# popD Translocator outer membrane protein PopD, Pseudomonas aeruginosa

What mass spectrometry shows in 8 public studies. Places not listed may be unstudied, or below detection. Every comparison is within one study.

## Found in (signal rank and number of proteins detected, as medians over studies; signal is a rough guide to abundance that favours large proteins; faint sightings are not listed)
- cultured cells; no. 1400 of 2800 (6 studies, 370 to 2400)
- cultured cells (Pseudomonas aeruginosa with Pseudomonas phage phiKZ); no. 1700 of 3300 (1 study)

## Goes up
- nutrient-replete growth vs 48 h nitrogen starvation, in Pseudomonas aeruginosa UCBPP-PA14 cells in MOPS minimal medium: 110x (n=4)

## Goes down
- SsoPox W263I lactonase vs inactive SsoPox 5A8, in Pseudomonas aeruginosa PA14 cultures: 1.5x (n=4)
- hydrogen peroxide (2 h) vs untreated 2 h control, in Pseudomonas aeruginosa clinical isolate LESB58 grown in cation-adjusted Mueller-Hinton broth: 32x (n=4)
- carbenicillin (4 h) vs untreated 4 h control, in Pseudomonas aeruginosa clinical isolate LESB58 grown in cation-adjusted Mueller-Hinton broth: 19x (n=4)